F44G4.1 Brix domain-containing protein F44G4.1, Caenorhabditis elegans

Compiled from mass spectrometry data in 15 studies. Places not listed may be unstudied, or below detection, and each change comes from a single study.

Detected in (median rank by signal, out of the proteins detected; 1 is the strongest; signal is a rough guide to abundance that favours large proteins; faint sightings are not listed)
- gonad — rank 1200 of 2500 (1 study)
- L4 larva — rank 1900 of 6000 (1 study)
- young adult — rank 2200 of 5200 (2 studies, 1700 to 2700)
- whole animal — rank 2500 of 5000 (3 studies, 2000 to 2800)
- whole body — rank 2900 of 5200 (5 studies, 1900 to 3300)
- whole organism — rank 3000 of 4500 (4 studies, 2100 to 3600)

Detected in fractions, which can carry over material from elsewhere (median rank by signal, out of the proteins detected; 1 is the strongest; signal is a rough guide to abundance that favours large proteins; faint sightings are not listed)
- L4 larva, mitochondria — rank 1500 of 5900 (1 study)

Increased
- whole adult Caenorhabditis elegans worms fed E. coli HT115; ncl-1 RNAi vs control RNAi at adult day 12: 3.1-fold (n=5)

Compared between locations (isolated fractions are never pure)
- Caenorhabditis elegans; gonad vs intestine, tissue pooled from five worms: 4-fold higher (n=4)